## Macaca fascicularis Pleckstrin and Sec7 domain containing 3 (PSD3)

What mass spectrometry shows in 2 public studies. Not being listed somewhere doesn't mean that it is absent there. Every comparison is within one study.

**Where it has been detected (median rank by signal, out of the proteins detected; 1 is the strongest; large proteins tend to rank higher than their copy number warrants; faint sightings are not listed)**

* cerebral cortex [rank 310 of 5300 (1 study)]
* spinal cord [rank 1800 of 5200 (1 study)]

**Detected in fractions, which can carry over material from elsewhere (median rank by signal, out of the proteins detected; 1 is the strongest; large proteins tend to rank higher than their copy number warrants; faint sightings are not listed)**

* cerebral cortex, synaptosomes [rank 590 of 7900 (1 study)]